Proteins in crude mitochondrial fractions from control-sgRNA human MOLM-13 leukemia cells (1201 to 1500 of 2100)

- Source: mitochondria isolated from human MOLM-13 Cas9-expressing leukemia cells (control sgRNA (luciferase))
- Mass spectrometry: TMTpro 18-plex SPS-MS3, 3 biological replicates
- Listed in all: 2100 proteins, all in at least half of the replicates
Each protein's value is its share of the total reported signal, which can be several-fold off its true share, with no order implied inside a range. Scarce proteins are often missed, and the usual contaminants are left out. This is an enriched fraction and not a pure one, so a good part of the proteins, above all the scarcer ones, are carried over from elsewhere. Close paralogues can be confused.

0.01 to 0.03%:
- AP2-associated protein kinase 1 (AAK1) | usual location: cell membrane and membrane
- Putative protein-lysine deacylase ABHD14B (ABHD14B) | usual location: cytoplasm and nucleus
- Abl interactor 1 (ABI1) | usual location: cytoplasm and nucleus
- BRISC complex subunit Abraxas 2 (ABRAXAS2) | usual location: cytoplasm and nucleus
- Activator of 90 kDa heat shock protein ATPase homolog 1 (AHSA1) | usual location: cytoplasm and cytosol
- Aminoacyl tRNA synthase complex-interacting multifunctional protein 2 (AIMP2) | usual location: cytoplasm and cytosol
- Aldehyde dehydrogenase X, mitochondrial (ALDH1B1) | usual location: mitochondrion
- Delta-1-pyrroline-5-carboxylate dehydrogenase, mitochondrial (ALDH4A1) | usual location: mitochondrion
- Dol-P-Man:Man(5)GlcNAc(2)-PP-Dol alpha-1,3-mannosyltransferase (ALG3) | usual location: endoplasmic reticulum
- Ankyrin repeat domain-containing protein 27 (ANKRD27) | usual location: early endosome and late endosome
- DCC-interacting protein 13-alpha (APPL1) | usual location: early endosome membrane and nucleus
- ADP-ribosylation factor 6 (ARF6) | usual location: cytoplasm and cytosol
- ADP-ribosylation factor-like protein 1 (ARL1) | usual location: Golgi and membrane
- Beta-arrestin-2 (ARRB2) | usual location: cytoplasm and nucleus
- Acid ceramidase (ASAH1) | usual location: lysosome and secreted
- Ubiquitin-like-conjugating enzyme ATG3 (ATG3) | usual location: cytoplasm
- Sarcoplasmic/endoplasmic reticulum calcium ATPase 3 (ATP2A3) | usual location: nucleus and endoplasmic reticulum
- ATP synthase F(1) complex subunit epsilon, mitochondrial (ATP5F1E) | usual location: mitochondrion
- ATP synthase F(0) complex subunit f, mitochondrial (ATP5MF) | usual location: mitochondrion
- V-type proton ATPase subunit B, brain isoform (ATP6V1B2) | usual location: apical cell membrane and melanosome
- Ataxin-2-like protein (ATXN2L) | usual location: membrane and cytoplasm
- Azurocidin (AZU1) | usual location: cytoplasmic granule membrane
- Galactosylgalactosylxylosylprotein 3-beta-glucuronosyltransferase 3 (B3GAT3) | usual location: Golgi
- BAG family molecular chaperone regulator 2 (BAG2)
- Bcl-2 homologous antagonist/killer (BAK1) | usual location: mitochondrion
- Mitochondrial chaperone BCS1 (BCS1L) | usual location: mitochondrion
- Bone marrow stromal antigen 2 (BST2) | usual location: Golgi and cell membrane
- Protein BUD31 homolog (BUD31) | usual location: nucleus
- eIF5-mimic protein 2 (BZW1)
- Complement component 1 Q subcomponent-binding protein, mitochondrial (C1QBP) | usual location: mitochondrion and nucleus
- UPF0598 protein C8orf82 (C8orf82)
- Calcium-binding and coiled-coil domain-containing protein 2 (CALCOCO2) | usual location: cytoplasm and perinuclear region
- Cell cycle and apoptosis regulator protein 2 (CCAR2) | usual location: nucleus and cytoplasm
- Coiled-coil domain-containing protein 124 (CCDC124) | usual location: cytoplasm and cytoskeleton
- Membrane cofactor protein (CD46) | usual location: cytoplasmic vesicle and secretory vesicle
- Leukocyte surface antigen CD47 (CD47) | usual location: cell membrane
- Cyclin-dependent kinase 1 (CDK1) | usual location: nucleus and cytoplasm
- CUGBP Elav-like family member 2 (CELF2) | usual location: nucleus and cytoplasm
- Ceramide synthase 6 (CERS6) | usual location: endoplasmic reticulum
- H(+)/Cl(-) exchange transporter 7 (CLCN7) | usual location: lysosome
- Chloride intracellular channel protein 4 (CLIC4) | usual location: cytoplasm and cytoskeleton
- CCHC-type zinc finger nucleic acid binding protein (CNBP) | usual location: nucleus and cytoplasm
- Calponin-2 (CNN2)
- CCR4-NOT transcription complex subunit 1 (CNOT1) | usual location: cytoplasm and p-body
- Coronin-7 (CORO7) | usual location: Golgi and cytoplasmic vesicle
- Coactosin-like protein (COTL1) | usual location: cytoplasm and cytoskeleton
- Heme A synthase COX15 (COX15) | usual location: mitochondrion
- Cytochrome c oxidase assembly protein COX20, mitochondrial (COX20) | usual location: mitochondrion
- Cytochrome c oxidase subunit 6B1 (COX6B1) | usual location: mitochondrion
- Copine-2 (CPNE2) | usual location: cytoplasm and nucleus
- cTAGE family member 15 (CTAGE15) | usual location: membrane
- Diacylglycerol lipase-beta (DAGLB) | usual location: cell membrane
- Death-associated protein 1 (DAP)
- Acyl-CoA-binding protein (DBI) | usual location: endoplasmic reticulum and Golgi
- Drebrin (DBN1) | usual location: cytoplasm and cell projection
- DDRGK domain-containing protein 1 (DDRGK1) | usual location: endoplasmic reticulum
- ATP-dependent RNA helicase DDX39A (DDX39A) | usual location: nucleus and cytoplasm
- Differentially expressed in FDCP 6 homolog (DEF6) | usual location: cytoplasm and cell membrane
- DENN domain-containing protein 10 (DENND10) | usual location: late endosome
- Delta(24)-sterol reductase (DHCR24) | usual location: endoplasmic reticulum and Golgi
- Dihydroorotate dehydrogenase (quinone), mitochondrial (DHODH) | usual location: mitochondrion
- ATP-dependent DNA/RNA helicase DHX36 (DHX36) | usual location: nucleus and cytoplasm
- Diablo IAP-binding mitochondrial protein (DIABLO) | usual location: mitochondrion and cytoplasm
- DnaJ homolog subfamily A member 2 (DNAJA2) | usual location: membrane
- DnaJ homolog subfamily C member 8 (DNAJC8) | usual location: nucleus
- Dynamin-1 (DNM1) | usual location: cell membrane and membrane
- Dolichol-phosphate mannosyltransferase subunit 1 (DPM1) | usual location: endoplasmic reticulum
- Developmentally-regulated GTP-binding protein 2 (DRG2) | usual location: nucleus and cytoplasm
- Dual specificity protein phosphatase 23 (DUSP23) | usual location: cytoplasm and cytosol
- Cytoplasmic dynein 1 intermediate chain 2 (DYNC1I2) | usual location: cytoplasm and cytoskeleton
- Dynein light chain 2, cytoplasmic (DYNLL2) | usual location: cytoplasm and cytoskeleton
- Enhancer of mRNA-decapping protein 3 (EDC3) | usual location: cytoplasm and p-body
- Protein EFR3 homolog A (EFR3A) | usual location: cell membrane and cytoplasm
- Translation initiation factor eIF2B subunit epsilon (EIF2B5) | usual location: cytoplasm and cytosol
- Eukaryotic translation initiation factor 2 subunit 1 (EIF2S1) | usual location: cytoplasm and stress granule
- Eukaryotic translation initiation factor 3 subunit E (EIF3E) | usual location: cytoplasm and nucleus
- Eukaryotic translation initiation factor 3 subunit H (EIF3H) | usual location: cytoplasm
- Eukaryotic translation initiation factor 3 subunit I (EIF3I) | usual location: cytoplasm
- Eukaryotic initiation factor 4A-II (EIF4A2)
- ER membrane protein complex subunit 2 (EMC2) | usual location: endoplasmic reticulum
- Protein 4.1 (EPB41) | usual location: cytoplasm and cytoskeleton
- Endoplasmic reticulum aminopeptidase 1 (ERAP1) | usual location: endoplasmic reticulum
- Endoplasmic reticulum-Golgi intermediate compartment protein 3 (ERGIC3) | usual location: endoplasmic reticulum and Golgi
- Enhancer of rudimentary homolog (ERH) | usual location: nucleus
- Endoplasmic reticulum metallopeptidase 1 (ERMP1) | usual location: endoplasmic reticulum
- ERO1-like protein alpha (ERO1A) | usual location: endoplasmic reticulum and Golgi
- ERO1-like protein beta (ERO1B) | usual location: endoplasmic reticulum
- Exocyst complex component 4 (EXOC4) | usual location: midbody and midbody ring
- Fatty acid-binding protein 5 (FABP5) | usual location: cytoplasm and nucleus
- FAS-associated factor 2 (FAF2) | usual location: cytoplasm and lipid droplet
- FK506-binding protein 15 (FKBP15) | usual location: cytoplasm and cell projection
- Formin-like protein 1 (FMNL1) | usual location: cytoplasm and cell membrane
- Ras GTPase-activating protein-binding protein 1 (G3BP1) | usual location: cytoplasm and cytosol
- Glucose-6-phosphate 1-dehydrogenase (G6PD) | usual location: cytoplasm and cytosol
- Galactokinase (GALK1)
- 1,4-alpha-glucan-branching enzyme (GBE1)
- Gem-associated protein 4 (GEMIN4) | usual location: cytoplasm and nucleus
- ARF GTPase-activating protein GIT2 (GIT2)
- Glycerol kinase (GK) | usual location: mitochondrion and nucleus
- Golgi-associated plant pathogenesis-related protein 1 (GLIPR2) | usual location: Golgi
- Lactoylglutathione lyase (GLO1)
- Guanine nucleotide-binding protein G(i) subunit alpha-3 (GNAI3) | usual location: cytoplasm and cell membrane
- Guanine nucleotide-binding protein G(I)/G(S)/G(O) subunit gamma-5 (GNG5) | usual location: cell membrane
- Dihydroxyacetone phosphate acyltransferase (GNPAT) | usual location: peroxisome
- Golgin subfamily A member 3 (GOLGA3) | usual location: cytoplasm and Golgi
- Golgi phosphoprotein 3 (GOLPH3) | usual location: Golgi and mitochondrion
- Golgi SNAP receptor complex member 1 (GOSR1) | usual location: Golgi
- G patch domain-containing protein 4 (GPATCH4)
- Glutathione peroxidase 1 (GPX1) | usual location: cytoplasm and mitochondrion
- Growth factor receptor-bound protein 2 (GRB2) | usual location: nucleus and cytoplasm
- General transcription factor IIF subunit 2 (GTF2F2) | usual location: nucleus
- Histone H2A type 3 (H2AC25) | usual location: nucleus and chromosome
- Very-long-chain (3R)-3-hydroxyacyl-CoA dehydratase 3 (HACD3) | usual location: endoplasmic reticulum
- Histone deacetylase 1 (HDAC1) | usual location: nucleus
- Adenosine 5'-monophosphoramidase HINT2 (HINT2) | usual location: mitochondrion
- HLA class I histocompatibility antigen, A alpha chain (HLA-A) | usual location: cell membrane and endoplasmic reticulum
- HLA class I histocompatibility antigen, B alpha chain (HLA-B) | usual location: cell membrane and endoplasmic reticulum
- Non-histone chromosomal protein HMG-17 (HMGN2) | usual location: nucleus and cytoplasm
- Heme oxygenase 2 (HMOX2) | usual location: microsome membrane and endoplasmic reticulum
- Heterogeneous nuclear ribonucleoprotein U-like protein 1 (HNRNPUL1) | usual location: nucleus
- Heterogeneous nuclear ribonucleoprotein U-like protein 2 (HNRNPUL2) | usual location: nucleus
- Heat shock 70 kDa protein 6 (HSPA6)
- Iron-sulfur cluster assembly factor IBA57, mitochondrial (IBA57) | usual location: mitochondrion
- Isocitrate dehydrogenase [NAD] subunit gamma, mitochondrial (IDH3G) | usual location: mitochondrion
- Insulin-like growth factor 2 mRNA-binding protein 3 (IGF2BP3) | usual location: nucleus and cytoplasm
- Inhibitor of nuclear factor kappa-B kinase-interacting protein (IKBIP) | usual location: endoplasmic reticulum
- Interleukin-17 receptor A (IL17RA) | usual location: cell membrane and secreted
- 3-ketodihydrosphingosine reductase (KDSR) | usual location: endoplasmic reticulum
- Kinesin-like protein KIF14 (KIF14) | usual location: nucleus and cytoplasm
- Kinesin-1 heavy chain (KIF5B) | usual location: cytoplasm and cytoskeleton
- Importin subunit alpha-4 (KPNA3) | usual location: cytoplasm and nucleus
- La-related protein 1 (LARP1) | usual location: cytoplasm and cytoplasmic granule
- LEM domain-containing protein 2 (LEMD2) | usual location: nucleus and cytoplasm
- LETM1 domain-containing protein 1 (LETMD1) | usual location: mitochondrion and nucleus
- Volume-regulated anion channel subunit LRRC8D (LRRC8D) | usual location: cell membrane and endoplasmic reticulum
- Cell growth-regulating nucleolar protein (LYAR) | usual location: nucleus and nucleolus
- Acyl-protein thioesterase 1 (LYPLA1) | usual location: cytoplasm and cell membrane
- Malonyl-CoA-acyl carrier protein transacylase, mitochondrial (MCAT) | usual location: mitochondrion
- DNA replication licensing factor MCM7 (MCM7) | usual location: nucleus and chromosome
- Mitochondrial calcium uniporter regulator 1 (MCUR1) | usual location: mitochondrion
- Protein MEMO1 (MEMO1)
- LRP chaperone MESD (MESD) | usual location: endoplasmic reticulum
- Mitochondrial fission factor (MFF) | usual location: mitochondrion and peroxisome
- Microsomal glutathione S-transferase 1 (MGST1) | usual location: endoplasmic reticulum and mitochondrion
- Mitochondrial intermediate peptidase (MIPEP) | usual location: mitochondrion
- MMS19 nucleotide excision repair protein homolog (MMS19) | usual location: nucleus and cytoplasm
- MOB kinase activator 1B (MOB1B) | usual location: cytoplasm and nucleus
- MOB kinase activator 3A (MOB3A)
- 55 kDa erythrocyte membrane protein (MPP1) | usual location: cell membrane and cell projection
- 3-mercaptopyruvate sulfurtransferase (MPST) | usual location: cytoplasm and mitochondrion
- Large ribosomal subunit protein bL35m (MRPL35) | usual location: mitochondrion
- Large ribosomal subunit protein mL44 (MRPL44) | usual location: mitochondrion
- Small ribosomal subunit protein uS10m (MRPS10) | usual location: mitochondrion
- Small ribosomal subunit protein uS14m (MRPS14) | usual location: mitochondrion
- Small ribosomal subunit protein mS22 (MRPS22) | usual location: mitochondrion
- Small ribosomal subunit protein uS3m (MRPS24) | usual location: mitochondrion
- Small ribosomal subunit protein mS25 (MRPS25) | usual location: mitochondrion
- Large ribosomal subunit protein mL65 (MRPS30) | usual location: mitochondrion
- Small ribosomal subunit protein bS6m (MRPS6) | usual location: mitochondrion
- Mitochondrial peptide methionine sulfoxide reductase (MSRA) | usual location: mitochondrion and cytoplasm
- NADH-ubiquinone oxidoreductase chain 1 (MT-ND1) | usual location: mitochondrion
- NADH-ubiquinone oxidoreductase chain 5 (MT-ND5) | usual location: mitochondrion
- Metastasis-associated protein MTA2 (MTA2) | usual location: nucleus
- Mitochondrial carrier homolog 1 (MTCH1) | usual location: mitochondrion
- Myosin regulatory light chain 12B (MYL12B)
- Condensin complex subunit 2 (NCAPH) | usual location: nucleus and cytoplasm
- NADH dehydrogenase [ubiquinone] 1 alpha subcomplex subunit 11 (NDUFA11) | usual location: mitochondrion
- NADH dehydrogenase [ubiquinone] 1 beta subcomplex subunit 3 (NDUFB3) | usual location: mitochondrion
- NADH dehydrogenase [ubiquinone] 1 beta subcomplex subunit 5, mitochondrial (NDUFB5) | usual location: mitochondrion
- NADH dehydrogenase [ubiquinone] 1 beta subcomplex subunit 7 (NDUFB7) | usual location: mitochondrion
- NADH dehydrogenase [ubiquinone] iron-sulfur protein 8, mitochondrial (NDUFS8) | usual location: mitochondrion
- Nuclear factor NF-kappa-B p105 subunit (NFKB1) | usual location: cytoplasm and nucleus
- Cysteine desulfurase (NFS1) | usual location: mitochondrion and cytoplasm
- MKI67 FHA domain-interacting nucleolar phosphoprotein (NIFK) | usual location: nucleus and nucleolus
- Magnesium transporter NIPA2 (NIPA2) | usual location: cell membrane and early endosome
- Nuclear pore complex protein Nup133 (NUP133) | usual location: nucleus and nuclear pore complex
- Nuclear pore complex protein Nup160 (NUP160) | usual location: nucleus and nuclear pore complex
- Nucleoporin Nup43 (NUP43) | usual location: chromosome and centromere
- Nucleoporin p54 (NUP54) | usual location: nucleus and nuclear pore complex
- Metalloendopeptidase OMA1, mitochondrial (OMA1) | usual location: mitochondrion
- Protein OS-9 (OS9) | usual location: endoplasmic reticulum
- Inactive ubiquitin thioesterase OTULINL (OTULINL) | usual location: cytoplasm and endoplasmic reticulum
- Protein-L-isoaspartate(D-aspartate) O-methyltransferase (PCMT1) | usual location: cytoplasm and cytosol
- Pericentrin (PCNT) | usual location: cytoplasm and cytoskeleton
- Programmed cell death protein 4 (PDCD4) | usual location: nucleus and cytoplasm
- Peroxisomal membrane protein PEX16 (PEX16) | usual location: peroxisome
- 6-phosphogluconolactonase (PGLS) | usual location: cytoplasm
- Membrane-associated progesterone receptor component 2 (PGRMC2) | usual location: membrane and nucleus
- 14 kDa phosphohistidine phosphatase (PHPT1) | usual location: cytoplasm
- Phosphoinositide 3-kinase adapter protein 1 (PIK3AP1) | usual location: cytoplasm and cell membrane
- Phosphatidylinositol 5-phosphate 4-kinase type-2 alpha (PIP4K2A) | usual location: cell membrane and nucleus
- Mitochondrial-processing peptidase subunit beta (PMPCB) | usual location: mitochondrion
- Pinin (PNN) | usual location: nucleus and cell junction
- Peptidyl-prolyl cis-trans isomerase-like 1 (PPIL1) | usual location: nucleus
- Protoporphyrinogen oxidase (PPOX) | usual location: mitochondrion
- Serine/threonine-protein phosphatase PP1-beta catalytic subunit (PPP1CB) | usual location: cytoplasm and nucleus
- Protein phosphatase 1 regulatory subunit 27 (PPP1R27)
- Protein phosphatase 3 catalytic subunit alpha (PPP3CA) | usual location: cytoplasm and cell membrane
- Peroxiredoxin-2 (PRDX2) | usual location: cytoplasm
- Protein kinase C beta type (PRKCB) | usual location: cytoplasm and nucleus
- Pre-mRNA-processing factor 40 homolog A (PRPF40A) | usual location: nucleus
- Proteasome subunit alpha type-5 (PSMA5) | usual location: cytoplasm and nucleus
- 26S proteasome non-ATPase regulatory subunit 13 (PSMD13)
- 26S proteasome non-ATPase regulatory subunit 7 (PSMD7)
- Pentatricopeptide repeat-containing protein 2, mitochondrial (PTCD2) | usual location: mitochondrion
- Phosphatidylserine synthase 1 (PTDSS1) | usual location: endoplasmic reticulum
- Tyrosine-protein phosphatase non-receptor type 7 (PTPN7) | usual location: cytoplasm and cytoskeleton
- Periodic tryptophan protein 2 homolog (PWP2) | usual location: nucleus and nucleolus
- Pyrroline-5-carboxylate reductase 2 (PYCR2) | usual location: cytoplasm and mitochondrion
- Ras-related protein Rab-10 (RAB10) | usual location: cytoplasmic vesicle membrane and Golgi
- Ras-related protein Rab-1B (RAB1B) | usual location: cytoplasm and membrane
- Ras-related protein Rab-35 (RAB35) | usual location: cell membrane and membrane
- Rab3 GTPase-activating protein catalytic subunit (RAB3GAP1) | usual location: cytoplasm and endoplasmic reticulum
- Ras-related protein Rab-5C (RAB5C) | usual location: cell membrane and early endosome membrane
- Ras-related protein Rab-8A (RAB8A) | usual location: cell membrane and Golgi
- Ran GTPase-activating protein 1 (RANGAP1) | usual location: cytoplasm and nucleus
- Ras-related protein Rap-2b (RAP2B) | usual location: recycling endosome membrane
- Retinoblastoma-associated protein (RB1) | usual location: nucleus and cytoplasm
- RNA-binding protein 39 (RBM39) | usual location: nucleus
- Rho-related GTP-binding protein RhoG (RHOG) | usual location: cell membrane
- Mitochondrial Rho GTPase 2 (RHOT2) | usual location: mitochondrion
- RNA-binding protein RO60 (RO60) | usual location: cytoplasm
- Replication protein A 32 kDa subunit (RPA2) | usual location: nucleus and pml body
- Ribosome production factor 2 homolog (RPF2) | usual location: nucleus and nucleolus
- Large ribosomal subunit protein uL15 (RPL27A) | usual location: cytoplasm
- Large ribosomal subunit protein eL28 (RPL28) | usual location: cytoplasm
- Large ribosomal subunit protein eL37 (RPL37) | usual location: cytoplasm
- Large ribosomal subunit protein eL43 (RPL37A) | usual location: cytoplasm
- Small ribosomal subunit protein uS15 (RPS13) | usual location: cytoplasm and nucleus
- Small ribosomal subunit protein eS25 (RPS25) | usual location: cytoplasm
- Small ribosomal subunit protein uS7 (RPS5) | usual location: cytoplasm and nucleus
- RRP12-like protein (RRP12) | usual location: nucleus and nucleolus
- Protein S100-A6 (S100A6) | usual location: nucleus and cytoplasm
- Histone deacetylase complex subunit SAP18 (SAP18) | usual location: nucleus and cytoplasm
- Lysosome membrane protein 2 (SCARB2) | usual location: lysosome
- Protein SEC13 homolog (SEC13) | usual location: cytoplasmic vesicle and copii-coated vesicle membrane
- Protein transport protein Sec24D (SEC24D) | usual location: cytoplasmic vesicle and copii-coated vesicle membrane
- Translocation protein SEC62 (SEC62) | usual location: endoplasmic reticulum
- Nucleoporin SEH1 (SEH1L) | usual location: chromosome and centromere
- Splicing factor 3A subunit 3 (SF3A3) | usual location: nucleus
- SH3 domain-containing kinase-binding protein 1 (SH3KBP1) | usual location: cytoplasm and cytoskeleton
- Long-chain fatty acid transport protein 4 (SLC27A4) | usual location: endoplasmic reticulum
- Equilibrative nucleoside transporter 1 (SLC29A1) | usual location: basolateral cell membrane and apical cell membrane
- Solute carrier family 2, facilitated glucose transporter member 1 (SLC2A1) | usual location: cell membrane and melanosome
- Structural maintenance of chromosomes protein 4 (SMC4) | usual location: nucleus and cytoplasm
- Small nuclear ribonucleoprotein-associated proteins B and B' (SNRPB) | usual location: cytoplasm and cytosol
- Sorbitol dehydrogenase (SORD) | usual location: mitochondrion and cell projection
- Sorcin (SRI) | usual location: cytoplasm and sarcoplasmic reticulum membrane
- Signal recognition particle 14 kDa protein (SRP14) | usual location: cytoplasm
- Serine/arginine repetitive matrix protein 2 (SRRM2) | usual location: nucleus
- Serine/arginine-rich splicing factor 7 (SRSF7) | usual location: nucleus and cytoplasm
- Serine/arginine-rich splicing factor 9 (SRSF9) | usual location: nucleus
- Cohesin subunit SA-2 (STAG2) | usual location: nucleus and chromosome
- Signal transducer and activator of transcription 6 (STAT6) | usual location: cytoplasm and nucleus
- Double-stranded RNA-binding protein Staufen homolog 2 (STAU2) | usual location: cytoplasm and nucleus
- Dolichyl-diphosphooligosaccharide--protein glycosyltransferase subunit STT3B (STT3B) | usual location: endoplasmic reticulum
- Syntaxin-binding protein 2 (STXBP2)
- Syntaxin-binding protein 3 (STXBP3) | usual location: cytoplasm and cytosol
- Surfeit locus protein 4 (SURF4) | usual location: endoplasmic reticulum and Golgi
- Synaptophysin-like protein 1 (SYPL1) | usual location: cytoplasmic vesicle membrane and melanosome
- Transaldolase (TALDO1) | usual location: nucleus and cytoplasm
- Antigen peptide transporter 2 (TAP2) | usual location: endoplasmic reticulum
- TAR DNA-binding protein 43 (TARDBP) | usual location: nucleus and cytoplasm
- Tubulin-specific chaperone E (TBCE) | usual location: cytoplasm and cytoskeleton
- Transducin beta-like protein 3 (TBL3) | usual location: nucleus and nucleolus
- Transcription elongation factor, mitochondrial (TEFM) | usual location: mitochondrion
- Dimethyladenosine transferase 2, mitochondrial (TFB2M) | usual location: mitochondrion
- THO complex subunit 2 (THOC2) | usual location: nucleus and cytoplasm
- Mitochondrial import inner membrane translocase subunit Tim9 (TIMM9) | usual location: mitochondrion
- Complex I assembly factor TIMMDC1, mitochondrial (TIMMDC1) | usual location: mitochondrion
- Transmembrane 9 superfamily member 4 (TM9SF4) | usual location: membrane and Golgi
- Transmembrane emp24 domain-containing protein 4 (TMED4) | usual location: endoplasmic reticulum
- Voltage-gated monoatomic cation channel TMEM109 (TMEM109) | usual location: nucleus and endoplasmic reticulum
- Transmembrane protein 11, mitochondrial (TMEM11) | usual location: mitochondrion
- Transmembrane protein 160 (TMEM160) | usual location: mitochondrion
- Transmembrane protein 192 (TMEM192) | usual location: lysosome and late endosome
- Transmembrane protein 33 (TMEM33) | usual location: endoplasmic reticulum and melanosome
- DGAT1/2-independent enzyme synthesizing storage lipids (TMEM68) | usual location: endoplasmic reticulum
- Transmembrane protein 87A (TMEM87A) | usual location: cell membrane and Golgi
- Transportin-3 (TNPO3) | usual location: nucleus and cytoplasm
- DNA topoisomerase 2-alpha (TOP2A) | usual location: cytoplasm and nucleus
- Tropomyosin alpha-3 chain (TPM3) | usual location: cytoplasm and cytoskeleton
- TraB domain-containing protein (TRABD)
- Tubulin gamma-1 chain (TUBG1) | usual location: cytoplasm and cytoskeleton
- Splicing factor U2AF 65 kDa subunit (U2AF2) | usual location: nucleus
- UBX domain-containing protein 1 (UBXN1) | usual location: cytoplasm
- Cytochrome b-c1 complex subunit 6, mitochondrial (UQCRH) | usual location: mitochondrion
- Ubiquitin carboxyl-terminal hydrolase 14 (USP14) | usual location: cytoplasm and cell membrane
- Ubiquitin carboxyl-terminal hydrolase 5 (USP5) | usual location: cytoplasm and stress granule
- Small subunit processome component 20 homolog (UTP20) | usual location: nucleus and nucleolus
- Vesicle-associated membrane protein 8 (VAMP8) | usual location: lysosome and early endosome membrane
- Synaptic vesicle membrane protein VAT-1 homolog (VAT1) | usual location: cytoplasm and mitochondrion
- Proto-oncogene vav (VAV1)
- Vitamin K epoxide reductase complex subunit 1-like protein 1 (VKORC1L1) | usual location: endoplasmic reticulum
- Vacuolar protein sorting-associated protein 26B (VPS26B) | usual location: cytoplasm and membrane
- Serine/threonine-protein kinase VRK1 (VRK1) | usual location: nucleus and cytoplasm
- Vacuolar protein sorting-associated protein VTA1 homolog (VTA1) | usual location: cytoplasm and endosome membrane
- Serine/threonine-protein kinase WNK1 (WNK1) | usual location: cytoplasm and nucleus
- 14-3-3 protein eta (YWHAH)
- Zinc finger ZZ-type and EF-hand domain-containing protein 1 (ZZEF1)